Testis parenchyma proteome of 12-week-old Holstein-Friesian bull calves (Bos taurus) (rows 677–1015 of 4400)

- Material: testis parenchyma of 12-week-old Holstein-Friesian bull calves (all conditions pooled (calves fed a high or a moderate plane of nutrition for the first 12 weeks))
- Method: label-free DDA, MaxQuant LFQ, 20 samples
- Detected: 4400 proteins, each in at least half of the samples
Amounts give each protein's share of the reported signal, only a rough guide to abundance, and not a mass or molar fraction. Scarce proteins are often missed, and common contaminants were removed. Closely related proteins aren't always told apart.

677. PYM1 Partner of Y14 and mago [A6QPH1]  0.023%
678. COTL1 Coactosin-like protein [Q2HJ57]  0.023%
679. SLK Uncharacterized protein [G3X696]  0.023%
680. SDHB Succinate dehydrogenase [ubiquinone] iron-sulfur subunit, mitochondrial [Q3T189]  0.023%
681. PFDN1 Prefoldin subunit 1 [Q3SZE2]  0.023%
682. ARF4 ADP-ribosylation factor 4 [Q3SZF2]  0.023%
683. CRYZ Zeta-crystallin [O97764]  0.023%
684. IMMT MICOS complex subunit MIC60 [F1MXX0]  0.023%
685. BLVRB Flavin reductase (NADPH) [P52556]  0.023%
686. GLOD4 Uncharacterized protein [E1BBM1]  0.023%
687. CS Citrate synthase, mitochondrial [Q29RK1]  0.023%
688. RAB7A Ras-related protein Rab-7a [Q3T0F5]  0.023%
689. HN1L Hematological and neurological expressed 1-like [Q05B85]  0.023%
690. TACC2 TACC2 protein [A6QNY2]  0.023%
691. EIF4H Eukaryotic translation initiation factor 4H [Q1JPH6]  0.023%
692. C5 Complement C5a anaphylatoxin [F1MY85]  0.023%
693. BSG Basigin [Q3ZBX0]  0.023%
694. SEC31A Uncharacterized protein [E1BMP2]  0.023%
695. OGDH 2-oxoglutarate dehydrogenase complex component E1 [Q148N0]  0.023%
696. TM9SF4 Transmembrane 9 superfamily member 4 [A5D7E2]  0.023%
697. RPS9 Small ribosomal subunit protein uS4 [A6QLG5]  0.022%
698. MYDGF Myeloid-derived growth factor [P62248]  0.022%
699. NDUFV3 NADH dehydrogenase [ubiquinone] flavoprotein 3, mitochondrial [E1BME9]  0.022%
700. DBN1 Drebrin 1 [Q1RMT6]  0.022%
701. NDUFA4 Cytochrome c oxidase subunit NDUFA4 [Q01321]  0.022%
702. HNRPC Heterogeneous nuclear ribonucleoprotein C (C1/C2) [Q3SX47]  0.022%
703. AP1B1 AP complex subunit beta [F1MIF2]  0.022%
704. NPEPPS Aminopeptidase [E1BP91]  0.022%
705. RPS14 Ribosomal protein S14 [Q3T076]  0.022%
706. UTRN Uncharacterized protein [F1MRT9]  0.022%
707. RPS16 Small ribosomal subunit protein uS9 [Q3T0X6]  0.022%
708. APOH Beta-2-glycoprotein 1 [P17690]  0.022%
709. FKBP2 Peptidyl-prolyl cis-trans isomerase FKBP2 [Q32PA9]  0.022%
710. RPS28 Small ribosomal subunit protein eS28 [Q56JX6]  0.022%
711. GSTM4 Glutathione S-transferase Mu 1 [A1A4L7]  0.022%
712. ARPC2 Actin-related protein 2/3 complex subunit 2 [Q3MHR7]  0.022%
713. COPS5 Uncharacterized protein [F1MBP8]  0.022%
714. MAP1A Uncharacterized protein [G3MYP5]  0.022%
715. ERH Enhancer of rudimentary homolog [Q3SZC0]  0.022%
716. PGM1 Phosphoglucomutase-1 [Q08DP0]  0.022%
717. FAM21A WASH complex subunit 2A [F1MTG3]  0.022%
718. CMAS N-acylneuraminate cytidylyltransferase [Q3SZM5]  0.022%
719. APMAP Adipocyte plasma membrane-associated protein [Q3T0E5]  0.022%
720. RUVBL2 RuvB-like 2 [Q2TBU9]  0.022%
721. CLIC4 Chloride intracellular channel protein 4 [Q9XSA7]  0.021%
722. RAB14 RAB14 protein [Q3ZBG1]  0.021%
723. SUMO1 Small ubiquitin-related modifier 1 [Q5E9D1]  0.021%
724. SRSF2 Serine/arginine-rich splicing factor 2 [Q3MHR5]  0.021%
725. MESD LRP chaperone MESD [Q3T0U1]  0.021%
726. G3BP1 Ras GTPase-activating protein-binding protein 1 [Q32LC7]  0.021%
727. PRKAR2B cAMP-dependent protein kinase type II-beta regulatory subunit [P31322]  0.021%
728. PGRMC2 PGRMC2 protein [A5PJQ6]  0.021%
729. HMGB3 High mobility group protein B3 [Q32L31]  0.021%
730. HDLBP Uncharacterized protein [F1MT25]  0.021%
731. PFDN2 Prefoldin subunit 2 [A1A4P5]  0.021%
732. SEPTIN7 Septin-7 [Q6Q137]  0.021%
733. HADHB Trifunctional enzyme subunit beta, mitochondrial [O46629]  0.021%
734. RPS11 Small ribosomal subunit protein uS17 [Q3T0V4]  0.021%
735. PLAC9 Placenta-specific protein 9 [Q2TBK3]  0.021%, found in 19 of 20
736. AS3MT Arsenic (+3 oxidation state) methyltransferase [Q58DQ0]  0.021%
737. MAGED2 Melanoma antigen family D, 2 [Q17QL4]  0.021%
738. FDX1 Adrenodoxin, mitochondrial [P00257]  0.021%, found in 19 of 20
739. WARS1 Tryptophan--tRNA ligase, cytoplasmic [P17248]  0.021%
740. SCYE1 Small inducible cytokine subfamily E, member 1 (Endothelial monocyte-activating) [Q3ZBX5]  0.021%
741. NONO Non-POU domain containing, octamer-binding [Q2KJ42]  0.021%
742. RPS18 Small ribosomal subunit protein uS13 [Q3T0R1]  0.021%
743. PDCD6IP Uncharacterized protein [E1BKM4]  0.021%
744. SRSF3 Serine/arginine-rich splicing factor 3 [Q3SZR8]  0.021%
745. ANP32E Uncharacterized protein [F1MPJ7]  0.021%
746. RHOA Transforming protein RhoA [P61585]  0.02%
747. ILF2 Uncharacterized protein [F2Z4E7]  0.02%
748. TOR1AIP1 Torsin-1A-interacting protein 1 [F1N4E5]  0.02%
749. RPS7 Small ribosomal subunit protein eS7 [A6H769]  0.02%
750. NDRG2 Protein NDRG2 [Q3ZBA8]  0.02%
751. PAK2 Uncharacterized protein [G3MZE2]  0.02%
752. AKAP9 Uncharacterized protein [F1MXF5]  0.02%
753. CFDP1 Craniofacial development protein 1 [Q8HXY9]  0.02%
754. CBX5 Uncharacterized protein [F2Z4J7]  0.02%
755. DPP3 Dipeptidyl peptidase 3 [F2Z4F5]  0.02%
756. CDC42 Cell division control protein 42 homolog [Q2KJ93]  0.02%
757. LETM1 Mitochondrial proton/calcium exchanger protein [Q0VCA3]  0.02%
758. LOC789567 LOC789567 protein [A6H7H3]  0.02%
759. OTUB1 Ubiquitin thioesterase [Q3T0Y1]  0.02%
760. AK3 GTP:AMP phosphotransferase AK3, mitochondrial [P08760]  0.02%
761. EPB41L3 Uncharacterized protein [E1B7S3]  0.02%
762. RPS4 Small ribosomal subunit protein eS4 [P79103]  0.02%
763. ERC1 Uncharacterized protein [E1BPW2]  0.02%
764. SELENBP1 Methanethiol oxidase [Q2KJ32]  0.02%
765. PSMC3 Uncharacterized protein [F1MWE0]  0.02%
766. SELENOF Selenoprotein F [A8YXY3]  0.02%
767. EPS15L1 EPS15L1 protein [A7MB30]  0.02%
768. DDX31 RNA helicase [F1N5H8]  0.02%
769. H2AFY Core histone macro-H2A [Q2HJ65]  0.02%
770. ATP5F1C ATP synthase F(1) complex subunit gamma, mitochondrial [P05631]  0.02%
771. DYNC1I2 Cytoplasmic dynein 1 intermediate chain 2 [Q0III3]  0.02%
772. DYNLL1 Dynein light chain 1, cytoplasmic [P61285]  0.02%
773. DNAJA1 DnaJ homolog subfamily A member 1 [Q5E954]  0.02%
774. SNU13 NHP2-like protein 1 [Q3B8S0]  0.019%
775. M6PR Cation-dependent mannose-6-phosphate receptor [P11456]  0.019%
776. CDC5L Cell division cycle 5-like protein [Q2KJC1]  0.019%
777. RBM8A RNA-binding protein 8A [Q3ZCE8]  0.019%
778. ALDOC Fructose-bisphosphate aldolase [Q3ZBY4]  0.019%
779. SNX1 Sorting nexin-1 [Q05B62]  0.019%
780. GLRX5 GLRX5 protein [A6QLZ6]  0.019%
781. SRI Sorcin [Q0IIA3]  0.019%
782. SEC61B Protein transport protein Sec61 subunit beta [Q2NKT5]  0.019%
783. LTA4H Leukotriene A-4 hydrolase [Q3SZH7]  0.019%
784. ATP2A2 Calcium-transporting ATPase [F1MPR3]  0.019%
785. CSTB Cystatin-B [P25417]  0.019%
786. GRIPAP1 Uncharacterized protein [E1BPP9]  0.019%
787. MARCKSL1 MARCKS-related protein [Q0VBZ9]  0.019%
788. ELOC Elongin-C [Q2KII4]  0.019%
789. RPS6 Small ribosomal subunit protein eS6 [Q5E995]  0.019%
790. RPL23 Large ribosomal subunit protein uL14 [Q3T057]  0.019%
791. ES1 Es1 protein [Q3T0U3]  0.019%
792. CAPN2 Calpain-2 catalytic subunit [Q27971]  0.019%
793. CYP11A1 Cholesterol side-chain cleavage enzyme, mitochondrial [P00189]  0.019%
794. LOC515570 Uncharacterized protein [F1MF76]  0.019%
795. ERLIN2 Erlin-2 [Q1RMU4]  0.019%
796. CTSB Cathepsin B [P07688]  0.019%
797. PRPF19 Pre-mRNA-processing factor 19 [Q08E38]  0.019%
798. ECHS1 Enoyl-CoA hydratase, mitochondrial [Q58DM8]  0.019%
799. HEXIM1 Protein HEXIM1 [Q0X0C4]  0.019%
800. UBE2V2 Ubiquitin-conjugating enzyme E2 variant 2 [Q3SZ43]  0.019%
801. P13752 BOLA class I histocompatibility antigen, alpha chain BL3-6  0.019%, found in 16 of 20
802. CNP 2',3'-cyclic-nucleotide 3'-phosphodiesterase [P06623]  0.019%
803. RABEP2 Rab GTPase-binding effector protein 2 [A4FUG8]  0.019%
804. CNPY3 Protein canopy homolog 3 [Q0P5N1]  0.019%
805. ZNF638 Uncharacterized protein [E1BJV5]  0.019%
806. S100A10 Protein S100-A10 [P60902]  0.019%
807. PHB2 Prohibitin-2 [Q2HJ97]  0.019%
808. RBM4 RNA-binding protein 4 [Q3MHX3]  0.019%
809. TJP1 Uncharacterized protein [F1N2D3]  0.019%
810. GSR Uncharacterized protein [E1BKZ1]  0.019%
811. EHD2 EH-domain containing 2 [Q2KJ47]  0.019%
812. HNRNPH3 Uncharacterized protein [E1BB17]  0.018%
813. TFG Uncharacterized protein [F6PW02]  0.018%
814. SGTA Small glutamine-rich tetratricopeptide repeat-containing protein alpha [Q32LM2]  0.018%
815. PSMC4 26S proteasome regulatory subunit 6B [Q3T030]  0.018%
816. SERPINB6 Serpin B6 [O02739]  0.018%
817. STX12 STX12 protein [A7MAZ2]  0.018%
818. AAMDC Mth938 domain-containing protein [Q32PA8]  0.018%
819. ATP5PB ATP synthase peripheral stalk subunit b, mitochondrial [P13619]  0.018%
820. MTAP S-methyl-5'-thioadenosine phosphorylase [Q3MHF7]  0.018%
821. ERP27 Endoplasmic reticulum resident protein 27 [Q32L47]  0.018%
822. DECR1 Uncharacterized protein [F1N5J8]  0.018%
823. RPS5 Small ribosomal subunit protein uS7 [Q5E988]  0.018%
824. UACA Uveal autoantigen with coiled-coil domains and ankyrin repeats protein [Q8HYY4]  0.018%
825. HMOX2 Heme oxygenase (Decycling) 2 [F1MTY9]  0.018%
826. RAB6A Uncharacterized protein [F1MBF6]  0.018%
827. SEC22B Uncharacterized protein [F1MLE8]  0.018%
828. ALDH7A1 Alpha-aminoadipic semialdehyde dehydrogenase [E1BFG0]  0.018%
829. COLGALT1 Procollagen galactosyltransferase 1 [A5PK45]  0.018%
830. PPM1G Protein phosphatase 1G [P79126]  0.018%
831. HUWE1 Uncharacterized protein [E1BNY9]  0.018%
832. PTGR2 Prostaglandin reductase 2 [Q32L99]  0.018%
833. SSR1 Translocon-associated protein subunit alpha [A6QLP7]  0.018%
834. STOML2 Stomatin-like protein 2, mitochondrial [Q32LL2]  0.018%
835. GRPEL1 GrpE protein homolog 1, mitochondrial [Q3SZC1]  0.018%
836. ITGA4 Uncharacterized protein [F1MEF6]  0.018%
837. MTPN Myotrophin [Q3T0F7]  0.018%
838. SF3A3 Splicing factor 3a, subunit 3 [Q3SWY7]  0.018%
839. JSRP1 Junctional sarcoplasmic reticulum protein 1 [Q2YDF7]  0.017%
840. TCEA1 Transcription elongation factor A protein 1 [Q29RL9]  0.017%
841. ACO1 Cytoplasmic aconitate hydratase [Q0VCU1]  0.017%
842. RAP1B Ras-related protein Rap-1b [P61223]  0.017%
843. KIFBP KIF-binding protein [Q3SYS9]  0.017%
844. HRMT1L2 HMT1 hnRNP methyltransferase-like 2 isoform 3 [Q5E949]  0.017%
845. PSMD11 26S proteasome non-ATPase regulatory subunit 11 [Q2KI42]  0.017%
846. UMPS Uridine 5'-monophosphate synthase [P31754]  0.017%
847. STT3A Dolichyl-diphosphooligosaccharide--protein glycosyltransferase subunit STT3A [Q2KJI2]  0.017%
848. YLPM1 Uncharacterized protein [E1BGC5]  0.017%
849. U2AF2 U2 small nuclear RNA auxiliary factor 2 [Q24JZ8]  0.017%
850. AHCYL1 Adenosylhomocysteinase [A6QNP1]  0.017%
851. ATP5ME ATP synthase F(0) complex subunit e, mitochondrial [Q00361]  0.017%
852. STRAP Serine-threonine kinase receptor-associated protein [Q5E959]  0.017%
853. EDF1 Endothelial differentiation-related factor 1 [Q3T0V7]  0.017%
854. ARF3/ARF1 ADP-ribosylation factor 3 [Q5E9I6]  0.017%
855. RPL22 Uncharacterized protein [F1N301]  0.017%
856. HPCAL1 Hippocalcin-like protein 1 [P29105]  0.017%
857. NDUFB10 NADH dehydrogenase [ubiquinone] 1 beta subcomplex subunit 10 [Q02373]  0.017%
858. TBCB Tubulin-folding cofactor B [Q5E951]  0.017%
859. SCARB1 SCARB1 protein [A4IFC6]  0.017%
860. FKBP11 Peptidyl-prolyl cis-trans isomerase FKBP11 [Q2YDL5]  0.017%
861. ARL3 ADP-ribosylation factor-like protein 3 [Q2TBW6]  0.017%
862. GIMAP4 GTPase, IMAP family member 4 [Q1RMI4]  0.017%
863. GCC2 Uncharacterized protein [E1BB16]  0.017%
864. SYNCRIP Uncharacterized protein [F1MCT8]  0.017%
865. LSM8 U6 snRNA-associated Sm-like protein LSm8 [Q3ZCE0]  0.017%
866. EIF5B Uncharacterized protein [F1N6Y7]  0.017%
867. GLUD1 Glutamate dehydrogenase 1, mitochondrial [P00366]  0.017%
868. MYOF Uncharacterized protein [F1N3I4]  0.017%
869. SLC27A1 Long-chain fatty acid transport protein 1 [Q3ZKN0]  0.017%
870. RARS1 Arginine--tRNA ligase, cytoplasmic [A7YW98]  0.017%
871. BCLAF1 Uncharacterized protein [F1MQU4]  0.017%
872. HNRNPAB Heterogeneous nuclear ribonucleoprotein A/B [Q3ZC44]  0.017%
873. RPL19 Large ribosomal subunit protein eL19 [Q3T0W9]  0.017%
874. SYNM Uncharacterized protein [E1BIS6]  0.017%
875. ATL3 ATL3 protein [A5PJD6]  0.017%
876. OSTF1 Osteoclast-stimulating factor 1 [Q8MJ50]  0.017%
877. PTK7 Uncharacterized protein [F1MWK8]  0.017%
878. RPL3 Large ribosomal subunit protein uL3 [P39872]  0.017%
879. VASP Vasodilator-stimulated phosphoprotein [Q2TA49]  0.017%
880. EIF5 Uncharacterized protein [F1N0F7]  0.017%
881. BCAT2 Branched-chain-amino-acid aminotransferase, mitochondrial [Q5EA40]  0.016%
882. PSMC5 26S proteasome regulatory subunit 8 [P62194]  0.016%
883. MYCBP c-Myc-binding protein [Q2TBP7]  0.016%
884. SEC13 Protein SEC13 homolog [Q3ZCC9]  0.016%
885. RBM26 Uncharacterized protein [F1MYG6]  0.016%
886. PCBP2 Poly(RC) binding protein 2 [Q3SYT9]  0.016%
887. MACF1 Uncharacterized protein [F1N6H4]  0.016%
888. GPD1 Glycerol-3-phosphate dehydrogenase [NAD(+)], cytoplasmic [Q5EA88]  0.016%
889. HINT1 Adenosine 5'-monophosphoramidase HINT1 [P62958]  0.016%
890. ISYNA1 Inositol-3-phosphate synthase 1 [Q2NL29]  0.016%
891. EIF4A2 Eukaryotic initiation factor 4A-II [Q3SZ65]  0.016%
892. ITIH1 Inter-alpha-trypsin inhibitor heavy chain H1 [F1MMP5]  0.016%
893. FAU Small ribosomal subunit protein eS30 [P62866]  0.016%, found in 14 of 20
894. IKBIP Inhibitor of nuclear factor kappa-B kinase-interacting protein [A2VE53]  0.016%
895. RPL4 Large ribosomal subunit protein uL4 [Q58DW0]  0.016%
896. p97bcnt2 Bucentaur-2 [A0JBZ9]  0.016%
897. CTNND1 Uncharacterized protein [E1BQ11]  0.016%
898. SAFB2 Uncharacterized protein [E1BDE7]  0.016%
899. SFRS5 SFRS5 protein [A6H7B7]  0.016%
900. IDH2 Isocitrate dehydrogenase [NADP], mitochondrial [Q04467]  0.016%
901. CRIP2 Cysteine-rich protein 2 [Q0VFX8]  0.016%
902. PLG Plasminogen [P06868]  0.016%
903. SNW1 SNW domain-containing protein 1 [Q1JQE0]  0.016%
904. GOLM1 Uncharacterized protein [E1BLA8]  0.016%
905. GMPS Uncharacterized protein [F1MC86]  0.016%
906. STAM Signal transducing adaptor molecule (SH3 domain and ITAM motif) 1 [Q08DL9]  0.016%
907. RDX Radixin [Q32LP2]  0.016%
908. EFHD2 EF-hand domain-containing protein D2 [A5D7A0]  0.016%
909. CRYBG3 Crystallin beta-gamma domain containing 3 [G3MZ11]  0.016%
910. RTN4 Reticulon [F1N405]  0.016%
911. OXCT1 Succinyl-CoA:3-ketoacid-coenzyme A transferase [Q24JZ7]  0.016%
912. TPD52 Uncharacterized protein [Q3ZCA8]  0.016%
913. S100A1 Protein S100-A1 [P02639]  0.016%, found in 16 of 20
914. SMC1A Structural maintenance of chromosomes protein 1A [O97593]  0.016%
915. SUGT1 Protein SGT1 homolog [Q2KIK0]  0.016%
916. PBDC1 Uncharacterized protein [F1MV85]  0.016%
917. COL6A2 Uncharacterized protein [F1MKG2]  0.016%
918. HDGFRP3 HDGF like 3 [E1BHR3]  0.016%
919. ACE2 Angiotensin-converting enzyme 2 [Q58DD0]  0.016%
920. SNX5 Sorting nexin-5 [Q3ZBM5]  0.016%
921. QKI KH domain-containing RNA-binding protein QKI [Q5W9D7]  0.016%
922. TMX4 TMX4 protein [A6H732]  0.016%
923. NME1-2 Nucleoside diphosphate kinase A 2 [P52175]  0.016%
924. HIBADH 3-hydroxyisobutyrate dehydrogenase, mitochondrial [Q2HJD7]  0.016%
925. PON2 Serum paraoxonase/arylesterase 2 [Q58DS7]  0.016%
926. ZNF259 Zinc finger protein ZPR1 [Q2TBX0]  0.016%
927. XPNPEP1 Xaa-Pro aminopeptidase 1 [Q1JPJ2]  0.016%
928. TRIOBP TRIO and F-actin binding protein [Q2KHZ0]  0.016%
929. UFM1 Ubiquitin-fold modifier 1 [Q2KJG2]  0.016%
930. TCOF1 Uncharacterized protein [E1BHU1]  0.016%
931. ATP1B1 Sodium/potassium-transporting ATPase subunit beta [G3MWR4]  0.016%
932. COL4A3 Collagen alpha-3(IV) chain [Q28084]  0.016%
933. POR NADPH--cytochrome P450 reductase [Q3SYT8]  0.015%
934. FAM136A Protein FAM136A [Q2HJI3]  0.015%
935. PHPT1 14 kDa phosphohistidine phosphatase [Q32PA4]  0.015%
936. H1FX H1.10 linker histone [F1MMU4]  0.015%
937. CUL4B Uncharacterized protein [E1BFD5]  0.015%
938. EWSR1 EWSR1 protein [A8E651]  0.015%
939. PUF60 Poly(U)-binding-splicing factor PUF60 [Q2HJG2]  0.015%
940. FDPS Farnesyl pyrophosphate synthase [Q8WMY2]  0.015%
941. TMEM119 Uncharacterized protein [F1N070]  0.015%
942. EIF3A Eukaryotic translation initiation factor 3 subunit A [E1B7R4]  0.015%
943. FCHSD1 Uncharacterized protein [F1N0W1]  0.015%
944. KARS Lysine--tRNA ligase [F1MMK8]  0.015%
945. OS9 Protein OS-9 [Q3MHX6]  0.015%
946. RIDA 2-iminobutanoate/2-iminopropanoate deaminase [Q3T114]  0.015%
947. STX7 Syntaxin-7 [Q3ZBT5]  0.015%
948. ACSS3 Acyl-CoA synthetase short-chain family member 3, mitochondrial [A7MB45]  0.015%
949. SEPT9 Uncharacterized protein [F1N6U4]  0.015%
950. NFATC2IP NFATC2IP protein [A5PJE5]  0.015%
951. ACADM Medium-chain specific acyl-CoA dehydrogenase, mitochondrial [Q3SZB4]  0.015%
952. ATXN2L Uncharacterized protein [E1BJ59]  0.015%
953. DR1 Down-regulator of transcription 1, TBP-binding (Negative cofactor 2) [Q2KJ19]  0.015%
954. UPF1 Uncharacterized protein [E1BEK9]  0.015%
955. NACA Nascent polypeptide-associated complex subunit alpha [Q5E9A1]  0.015%
956. RPS27 Small ribosomal subunit protein eS27 [Q2KHT7]  0.015%
957. LUC7L Uncharacterized protein [F1MMH3]  0.015%
958. ALDH3A2 Aldehyde dehydrogenase [A6QQT4]  0.015%
959. SOD2 Superoxide dismutase [Mn], mitochondrial [P41976]  0.015%
960. FARSB FARSB protein [A8E4P2]  0.015%
961. ITGB2 Integrin beta-2 [P32592]  0.015%
962. PAICS Phosphoribosylaminoimidazole carboxylase, phosphoribosylaminoimidazole succinocarboxamide synthetase [Q2HJ26]  0.015%
963. CLYBL CLYBL protein [A6QL68]  0.015%
964. NDUFV2 NADH dehydrogenase [ubiquinone] flavoprotein 2, mitochondrial [P04394]  0.015%
965. PSMD13 26S proteasome non-ATPase regulatory subunit 13 [Q5E964]  0.015%
966. CFH Complement factor H [Q28085]  0.015%
967. PCMT1 Protein-L-isoaspartate(D-aspartate) O-methyltransferase [P15246]  0.015%
968. COPS4 COP9 signalosome complex subunit 4 [Q3SZA0]  0.015%
969. SSR4 Translocon-associated protein subunit delta [Q2TBX5]  0.015%
970. EIF4A3 Eukaryotic initiation factor 4A-III [Q2NL22]  0.014%
971. G5E6K7 Uncharacterized protein  0.014%
972. NOP58 Uncharacterized protein [F1N218]  0.014%
973. EIF3B Eukaryotic translation initiation factor 3 subunit B [A7MB16]  0.014%
974. XPO1 Uncharacterized protein [E1BE98]  0.014%
975. CDH2 Cadherin-2 [P19534]  0.014%
976. PRRC2C Uncharacterized protein [G3X6B3]  0.014%
977. HOOK3 Protein Hook homolog 3 [E1B7Q0]  0.014%
978. CLCC1 Chloride channel CLIC-like protein 1 [Q1LZF8]  0.014%
979. RPL15 Large ribosomal subunit protein eL15 [Q5EAD6]  0.014%
980. NOP56 Nucleolar protein 56 [Q3SZ63]  0.014%
981. DEK DEK protein [A5PJQ1]  0.014%
982. SUOX Uncharacterized protein [F6RUR3]  0.014%
983. IARS2 Uncharacterized protein [G3MWG4]  0.014%
984. PRDX5 Peroxiredoxin-5, mitochondrial [Q9BGI1]  0.014%
985. TMOD2 Tropomodulin 2 [E1BC32]  0.014%
986. PML Uncharacterized protein [F6R1H3]  0.014%
987. UGGT2 Uncharacterized protein [F1MSL9]  0.014%
988. PPA2 Pyrophosphatase (Inorganic) 2 [Q2KIV7]  0.014%
989. OPTN Optineurin [Q3ZC32]  0.014%
990. SNAP23 Synaptosomal-associated protein [Q2T9M8]  0.014%
991. LOC515150 Sushi domain-containing protein [G3N0S9]  0.014%
992. RAB5C Ras-related protein Rab-5C [Q58DS9]  0.014%
993. FAM3C Protein FAM3C [A5PKI3]  0.014%
994. HSD17B4 Hydroxysteroid (17-beta) dehydrogenase 4 [Q0IIL6]  0.014%
995. SEC16A Uncharacterized protein [F1N6K7]  0.014%
996. EIF3G Eukaryotic translation initiation factor 3 subunit G [Q3ZC12]  0.014%
997. TMF1 Uncharacterized protein [F1MUW6]  0.014%
998. ECH1 Uncharacterized protein [F6PRB5]  0.014%
999. NAPA Alpha-soluble NSF attachment protein [P81125]  0.014%
1000. DARS1 Aspartate--tRNA ligase, cytoplasmic [Q3SYZ4]  0.014%
1001. SERPINF1 Pigment epithelium-derived factor [Q95121]  0.014%
1002. COL4A4 Collagen alpha-4(IV) chain [Q29442]  0.014%
1003. P4HA2 Uncharacterized protein [F1MJQ4]  0.014%
1004. BCL2L13 Uncharacterized protein [F1MNK0]  0.014%
1005. PSMA4 Proteasome subunit alpha type-4 [Q3ZCK9]  0.014%
1006. EIF2A Eukaryotic translation initiation factor 2A [F1MBF0]  0.014%
1007. NDUFA7 NADH dehydrogenase [ubiquinone] 1 alpha subcomplex subunit 7 [Q05752]  0.014%
1008. VPS26A Vacuolar protein sorting-associated protein 26A [Q0VD53]  0.014%
1009. PRXL2A Peroxiredoxin-like 2A [Q3ZBK2]  0.014%
1010. ACTR2 Actin-related protein 2 [A7MB62]  0.014%
1011. PABPN1 Polyadenylate-binding protein 2 [Q28165]  0.014%
1012. TRMT112 Multifunctional methyltransferase subunit TRM112-like protein [Q2KIA2]  0.014%
1013. RPL27 Large ribosomal subunit protein eL27 [P61356]  0.014%
1014. GCSH Glycine cleavage system H protein, mitochondrial [P20821]  0.014%
1015. SUMF1 Formylglycine-generating enzyme [Q0P5L5]  0.014%